# RAB4A RAB4A, member RAS oncogene family in Canis lupus [E2QTP7]

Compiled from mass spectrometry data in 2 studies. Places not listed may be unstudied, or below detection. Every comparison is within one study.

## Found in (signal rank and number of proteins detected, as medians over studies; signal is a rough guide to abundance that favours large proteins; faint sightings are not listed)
* endothelial colony-forming cells	#4800 of 7200 (1 study)

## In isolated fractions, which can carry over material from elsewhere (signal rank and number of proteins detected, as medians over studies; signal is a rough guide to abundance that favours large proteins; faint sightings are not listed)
* duodenum, mucus	#73 of 3300 (1 study)
* jejunum, mucus	#120 of 3500 (1 study)
* proximal colon, mucus	#230 of 3200 (1 study)
* ileum, mucus	#230 of 3100 (1 study)
* distal colon, mucus	#270 of 3600 (1 study)
* cecum, mucus	#670 of 2700 (1 study)